Title: Triticum aestivum LOC123165930, Mitochondrial pyruvate carrier

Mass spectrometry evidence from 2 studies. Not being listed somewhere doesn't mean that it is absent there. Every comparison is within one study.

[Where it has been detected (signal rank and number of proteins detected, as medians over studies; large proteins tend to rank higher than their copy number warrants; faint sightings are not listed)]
root — rank 1500 of 6100 (1 study)
leaf — rank 2100 of 4100 (1 study)

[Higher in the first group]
drought (20% PEG-6000, 8 days) vs control [leaves of hydroponically grown wheat seedlings (cultivar Leningradskaya 6)]: 2-fold (n=3)